Title: Proteins in human metastatic thoracic tumours collected at rapid autopsy (1 to 519 of 2076)

Metastases from patients who died of lung adenocarcinoma or thymic carcinoma were collected at rapid autopsy from several organ sites, including lymph node, liver, lung and kidney. Rapid autopsy shortens the time between death and tissue collection, so the tissue is in good enough condition for molecular profiling. Fresh-frozen tumour pieces were lysed in urea and measured by isobaric-tag quantitative proteomics, with all sites and both tumour types pooled here.

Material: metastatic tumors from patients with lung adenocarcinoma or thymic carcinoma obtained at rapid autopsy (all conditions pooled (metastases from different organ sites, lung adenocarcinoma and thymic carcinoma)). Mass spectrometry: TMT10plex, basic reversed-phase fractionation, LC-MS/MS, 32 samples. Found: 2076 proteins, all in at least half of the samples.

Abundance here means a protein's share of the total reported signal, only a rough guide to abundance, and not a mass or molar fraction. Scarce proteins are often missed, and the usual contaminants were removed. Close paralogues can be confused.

ALB: 12000 ppm; FLNA: 11000 ppm; PLEC: 9700 ppm; ACTG1/ACTB: 9300 ppm; VIM: 8500 ppm; HBB: 7900 ppm; MYH9: 7700 ppm; TLN1: 6300 ppm; LMNA: 5900 ppm; COL6A3: 5800 ppm; KRT8: 5000 ppm; HSP90AB1: 4800 ppm; HSP90B1: 4700 ppm; H2BC14/H2BC15/H2BC9/…: 4600 ppm; MSN: 4600 ppm; ENO1: 4400 ppm; PKM: 4300 ppm; C3: 4200 ppm; HSPB1: 3900 ppm; YWHAZ: 3900 ppm; HSPG2: 3800 ppm; CLTC: 3800 ppm.
FN1: 3700 ppm; HSPA8: 3700 ppm; P4HB: 3700 ppm; GAPDH: 3600 ppm; KRT19: 3600 ppm; HP: 3500 ppm; ACTN4: 3500 ppm; KRT7: 3500 ppm; SPTAN1: 3400 ppm; HSPA9: 3400 ppm; DYNC1H1: 3300 ppm; ANXA2/ANXA2P2: 3300 ppm; FGA: 3300 ppm; PFN1: 3200 ppm; TF: 3200 ppm; HNRNPA2B1: 3100 ppm; ANXA1: 3100 ppm; ALDOA: 3100 ppm; VCL: 3100 ppm; HNRNPM: 3100 ppm; PRKDC: 3100 ppm; PDIA3: 2900 ppm.
TUBB: 2900 ppm; TPM4: 2900 ppm; TPI1: 2900 ppm; MDH2: 2900 ppm; RBMX: 2900 ppm; TKT: 2800 ppm; TUBA1B: 2800 ppm; KRT18: 2800 ppm; SPTBN1: 2700 ppm; SERPINA1: 2700 ppm; HSPD1: 2600 ppm; IQGAP1: 2600 ppm; CAP1: 2600 ppm; HSPA5: 2600 ppm; LDHA: 2600 ppm; CALR: 2600 ppm; ANXA6: 2500 ppm; ANXA5: 2500 ppm; EIF3A: 2500 ppm; TAGLN2: 2400 ppm; MYH10: 2400 ppm; EEF2: 2400 ppm.
MVP: 2400 ppm; UBA1: 2300 ppm; GSN: 2300 ppm; PGK1: 2300 ppm; A2M: 2300 ppm; RRBP1: 2300 ppm; CCT2: 2300 ppm; S100A11: 2300 ppm; HSPA1B/HSPA1A: 2200 ppm; PPIA: 2100 ppm; PRDX2: 2100 ppm; NCL: 2100 ppm; FLNB: 2100 ppm; LMNB2: 2100 ppm; VCP: 2000 ppm; HBA1: 2000 ppm; CCT4: 2000 ppm; C4A: 2000 ppm; AHNAK: 2000 ppm; HNRNPK: 1900 ppm; PPL: 1900 ppm; LMNB1: 1900 ppm.
LAP3: 1900 ppm; H4C1: 1900 ppm; ATP5F1A: 1900 ppm; CALD1: 1900 ppm; TALDO1: 1800 ppm; POSTN: 1800 ppm; MYH11: 1800 ppm; FASN: 1800 ppm; EEF1A1P5/EEF1A1/EEF1A2: 1800 ppm; PDIA4: 1800 ppm; WDR1: 1700 ppm; ACLY: 1700 ppm; MYOF: 1700 ppm; HNRNPA1/HNRNPA1L2: 1700 ppm; HNRNPD: 1700 ppm; NUMA1: 1700 ppm; RPS10: 1700 ppm; ATP1A1: 1700 ppm; EIF4B: 1700 ppm; LCP1: 1700 ppm; VDAC1: 1700 ppm; CCT3: 1600 ppm.
TXNDC5: 1600 ppm; TNC: 1600 ppm; APOA1: 1600 ppm; HSPE1: 1600 ppm; EEF1G: 1600 ppm; TGM2: 1600 ppm; RPS3: 1600 ppm; HSP90AA1: 1500 ppm; LASP1: 1500 ppm; IGHG3: 1500 ppm; PYGB: 1500 ppm; IDH1: 1500 ppm; HNRNPA3: 1500 ppm; DSP: 1500 ppm; SLC25A6: 1500 ppm; LDHB: 1500 ppm; CKAP4: 1500 ppm; PRDX1: 1500 ppm; CP: 1400 ppm; EZR: 1400 ppm; PCBP1: 1400 ppm; CFB: 1400 ppm.
NPEPPS: 1400 ppm; HADHA: 1400 ppm; IMMT: 1400 ppm; LTA4H: 1400 ppm; TUFM: 1400 ppm; IDH2: 1400 ppm; STIP1: 1400 ppm; MATR3: 1400 ppm; LGALS1: 1400 ppm; THBS1: 1400 ppm; LTF: 1300 ppm; CAND1: 1300 ppm; COPA: 1300 ppm; SFPQ: 1300 ppm; COL6A1: 1300 ppm; RAB11B/RAB11A: 1300 ppm; PSMC2: 1300 ppm; NONO: 1300 ppm; SHMT2: 1300 ppm; HNRNPU: 1300 ppm; COL1A2: 1300 ppm; H3-7: 1300 ppm.
RPN1: 1300 ppm; SLC25A1: 1300 ppm; NAMPT: 1300 ppm; SRSF3: 1300 ppm; NNT: 1300 ppm; DHX9: 1300 ppm; ANXA7: 1300 ppm; HNRNPR: 1200 ppm; SNRNP70: 1200 ppm; FGB: 1200 ppm; GANAB: 1200 ppm; CANX: 1200 ppm; PPIB: 1200 ppm; TAGLN: 1200 ppm; CAT: 1200 ppm; DDX5: 1200 ppm; PDIA6: 1200 ppm; H1-2/H1-4/H1-3/…: 1200 ppm; FGG: 1200 ppm; GC: 1200 ppm; COPB2: 1200 ppm; ACTR3: 1200 ppm.
MYH14: 1200 ppm; PSME2: 1200 ppm; RNH1: 1100 ppm; SOD1: 1100 ppm; CCT8: 1100 ppm; ARPC4: 1100 ppm; COL6A2: 1100 ppm; HSD17B4: 1100 ppm; SERPINH1: 1100 ppm; FBP1: 1100 ppm; HK1: 1100 ppm; NIBAN2: 1100 ppm; ATP5F1B: 1100 ppm; CA2: 1100 ppm; COPG1: 1100 ppm; KHSRP: 1100 ppm; SRSF1: 1100 ppm; HNRNPH1: 1100 ppm; PC: 1100 ppm; MAOA: 1100 ppm; SDHA: 1100 ppm; PEBP1: 1100 ppm.
SORD: 1100 ppm; GPI: 1100 ppm; ATP5IF1: 1100 ppm; ATP2A2: 1000 ppm; SEPTIN9: 1000 ppm; GLUD1/GLUD2: 1000 ppm; CS: 1000 ppm; COL1A1: 1000 ppm; S100A6: 1000 ppm; RPL12: 1000 ppm; NME2: 1000 ppm; COL12A1: 1000 ppm; KTN1: 1000 ppm; CFH: 1000 ppm; ANXA4: 1000 ppm; STMN1: 1000 ppm; PTBP1: 1000 ppm; RPS19: 1000 ppm; DDX39B: 1000 ppm; LRPPRC: 1000 ppm; PRDX3: 1000 ppm; COL14A1: 1000 ppm.
EMILIN1: 1000 ppm; AK1: 1000 ppm; CCT6A: 1000 ppm; HNRNPL: 990 ppm; PARK7: 980 ppm; PSME1: 980 ppm; H1-5: 980 ppm; ACADVL: 980 ppm; SLC25A3: 970 ppm; CMPK1: 970 ppm; MYO1C: 970 ppm; KHDRBS1: 970 ppm; PHB1: 970 ppm; SFN: 970 ppm; NUCKS1: 970 ppm; GART: 960 ppm; AARS1: 950 ppm; DLD: 950 ppm; TCP1: 940 ppm; NSF: 940 ppm; DCN: 940 ppm; CORO1B: 940 ppm.
BGN: 940 ppm; SND1: 940 ppm; PLS3: 930 ppm; HBD: 930 ppm; GDI2: 930 ppm; RPS2: 920 ppm; ATIC: 920 ppm; PGD: 920 ppm; LYZ: 920 ppm; VDAC2: 920 ppm; MACF1: 920 ppm; TPT1: 910 ppm; RPS5: 910 ppm; UGP2: 910 ppm; TGFBI: 900 ppm; MRC1: 900 ppm; CTTN: 900 ppm; NID1: 900 ppm; SAMHD1: 900 ppm; SF3B3: 900 ppm; LONP1: 900 ppm; CORO1A: 900 ppm.
PSMA1: 890 ppm; IGHA1: 890 ppm; SPTB: 890 ppm; KIF5B: 890 ppm; VTN: 890 ppm; CCT7: 880 ppm; LGALS3BP: 880 ppm; UQCRC2: 880 ppm; RAB2A: 880 ppm; RPS27A: 870 ppm; SEC22B: 870 ppm; ACAT1: 870 ppm; FSCN1: 860 ppm; TYMP: 850 ppm; EIF3C/EIF3CL: 850 ppm; RPL10A: 850 ppm; DLST: 850 ppm; ADH1B: 840 ppm; EIF4G1: 840 ppm; LUM: 840 ppm; EML4: 840 ppm; SARS1: 840 ppm.
RPS9: 830 ppm; GOT2: 830 ppm; TRIM28: 820 ppm; CCT5: 820 ppm; KPNB1: 810 ppm; EVPL: 810 ppm; PRPF8: 810 ppm; FLII: 800 ppm; CLU: 800 ppm; ETFB: 800 ppm; TRA2B: 800 ppm; CRYZ: 800 ppm; DPYSL3: 800 ppm; RPLP0/RPLP0P6: 800 ppm; SERPINB1: 800 ppm; YWHAQ: 790 ppm; ICAM1: 790 ppm; XRCC6: 790 ppm; SEPTIN7: 790 ppm; MYL6: 790 ppm; SUCLG1: 790 ppm; APOB: 790 ppm.
EIF4A1: 780 ppm; H1-0: 780 ppm; USO1: 780 ppm; PDXK: 780 ppm; FBLN1: 780 ppm; XRCC5: 780 ppm; MPO: 780 ppm; RPS3A: 780 ppm; MX1: 780 ppm; CES1: 770 ppm; DARS1: 770 ppm; CALM1: 770 ppm; PFKL: 770 ppm; ATAD3A/ATAD3B: 760 ppm; RPS17: 760 ppm; RAN: 760 ppm; CTSD: 760 ppm; CLIC1: 760 ppm; ANXA3: 760 ppm; RPL7: 760 ppm; ATP5PO: 760 ppm; HSPH1: 760 ppm.
PHB2: 750 ppm; F13A1: 750 ppm; SAR1A: 740 ppm; RALY: 740 ppm; ITIH2: 740 ppm; PDHA1: 740 ppm; ERP29: 740 ppm; RPL36A: 740 ppm; RPS23: 740 ppm; QARS1: 740 ppm; RBM4B: 730 ppm; STT3A: 730 ppm; NDUFS1: 730 ppm; RPL18A: 730 ppm; PSMD2: 730 ppm; PLIN3: 720 ppm; USP5: 720 ppm; PABPC1/PABPC3: 720 ppm; GFPT1: 720 ppm; RPL23A: 720 ppm; DNM2/DNM3: 720 ppm; C4BPA: 710 ppm.
PFKP: 710 ppm; CTNND1: 710 ppm; DPP4: 710 ppm; LRPAP1: 710 ppm; DNAJA1: 710 ppm; FBN1: 700 ppm; NAXE: 700 ppm; PSMC4: 700 ppm; ARCN1: 700 ppm; DDX3X/DDX3Y: 700 ppm; COPB1: 700 ppm; OGDH: 700 ppm; RPL24: 700 ppm; IGHM: 690 ppm; RPS12: 690 ppm; H2AC6/H2AC25/H2AC4: 690 ppm; UGDH: 690 ppm; DDB1: 690 ppm; PGAM1/PGAM2: 690 ppm; CA1: 690 ppm; CAPZA1: 690 ppm; ACO2: 690 ppm.
ILF3: 690 ppm; CAPG: 680 ppm; RARS1: 680 ppm; DHX15: 680 ppm; AP1G1: 680 ppm; CTNNA1: 680 ppm; ATP5F1D: 680 ppm; POR: 670 ppm; EEF1D: 670 ppm; GLG1: 670 ppm; EHD2: 670 ppm; LAMC1: 670 ppm; ACO1: 670 ppm; SRI: 670 ppm; HP1BP3: 660 ppm; NPM1: 660 ppm; MDH1: 660 ppm; ORM1: 660 ppm; CFL1: 660 ppm, detected in 31 of 32; EPRS1: 660 ppm; COL4A2: 660 ppm; DPYSL2: 660 ppm.
SCRN1: 650 ppm; CPT2: 650 ppm; DDX19A/DDX19B: 650 ppm; PML: 640 ppm; ALDH2: 640 ppm; RPL8: 640 ppm; ESYT1: 640 ppm; NCSTN: 640 ppm; ITIH1: 640 ppm; MTHFD1: 640 ppm; AIFM1: 640 ppm; RAB1A: 630 ppm; GGCT: 630 ppm; ADAR: 630 ppm; S100A8: 630 ppm; YWHAE: 630 ppm; AGFG1: 630 ppm; MACROH2A1: 630 ppm; AKR1A1: 630 ppm; PDCD6IP: 630 ppm; NSFL1C: 620 ppm; ACTN1: 620 ppm.
ARHGDIB: 620 ppm; ELAVL1: 620 ppm; SELENBP1: 620 ppm; GPD2: 620 ppm; PSMC6: 620 ppm; UGGT1: 620 ppm; GNB4: 620 ppm; RPL28: 620 ppm; NES: 610 ppm; DDX17: 610 ppm; HADH: 610 ppm; VASP: 610 ppm; CAPZB: 610 ppm; GSTP1: 610 ppm; LYPLA2: 610 ppm; STT3B: 600 ppm; SAFB: 600 ppm; LMO7: 600 ppm; BCLAF1: 600 ppm; PIGR: 600 ppm; EML2: 600 ppm; RHOC: 600 ppm.
LRP1: 600 ppm; RPL34: 600 ppm; RNPEP: 590 ppm; TNS1: 590 ppm; RPL5: 590 ppm; CBR1: 590 ppm; ARPC1B: 580 ppm; ARHGDIA: 580 ppm, detected in 24 of 32; ARHGAP1: 580 ppm; SSBP1: 580 ppm; CSRP1: 580 ppm; NUCB1: 580 ppm; SPTA1: 580 ppm; PAFAH1B3: 580 ppm; TRAP1: 570 ppm; NDUFS3: 570 ppm; TPR: 570 ppm; PCNA: 570 ppm; EPHX1: 570 ppm; RPS16: 570 ppm; LTBP2: 570 ppm; TSTD1: 570 ppm.
AMBP: 570 ppm; SQOR: 560 ppm; MYDGF: 560 ppm; YARS1: 560 ppm; AP2B1: 560 ppm; RPN2: 560 ppm; VPS35: 560 ppm; TUBA4A: 560 ppm; DCTN1: 560 ppm; HNRNPA0: 560 ppm, detected in 31 of 32; CPVL: 560 ppm; TUBB4B: 550 ppm; CD55: 550 ppm; ACAA2: 550 ppm; TNPO1/TNPO2: 550 ppm; PSMA5: 550 ppm; TXN: 550 ppm; HK3: 550 ppm; SRP9: 550 ppm; 40S ribosomal protein S15a (H3BN98): 550 ppm; ST13P4/ST13/ST13P5: 550 ppm; CLTA: 550 ppm.
SMC1A: 550 ppm; MYL9: 550 ppm; RPSA: 550 ppm; FUBP1: 540 ppm; RPLP2: 540 ppm; RPL31: 540 ppm; SYNCRIP: 540 ppm; DCTN2: 540 ppm; CYB5R3: 540 ppm; VWF: 540 ppm; WARS1: 540 ppm; SRSF2: 540 ppm; AK2: 540 ppm; IGKC: 540 ppm; TCEA1: 530 ppm; UBAP2L: 530 ppm; ALDH6A1: 530 ppm; AFDN: 530 ppm; MOGS: 530 ppm; CNDP2: 530 ppm; ALDH18A1: 530 ppm; FLNC: 530 ppm.
PRKACA/PRKACB: 530 ppm; HYOU1: 530 ppm; RPS7: 530 ppm; LUC7L2/LUC7L: 520 ppm; PSMC3: 520 ppm; APEX1: 520 ppm; ARF1/ARF3: 520 ppm; MFN2: 520 ppm, detected in 26 of 32; YES1: 520 ppm; NDUFA4: 520 ppm; GOT1: 520 ppm; NUCB2: 520 ppm; CAPNS1: 520 ppm.

Simple epithelial keratins KRT8, KRT19 and KRT7 rank high, consistent with carcinoma cells, alongside abundant cytoskeletal and stromal proteins such as filamin-A, plectin, vimentin and collagen VI. Plasma proteins including albumin, hemoglobin beta, haptoglobin, complement C3, fibrinogen and transferrin are prominent because the tissue contains blood. Because metastases from different organs are pooled, proteins of the surrounding host tissue also contribute. The 32 samples are multiple metastases taken from a small number of patients, so they are not independent individuals.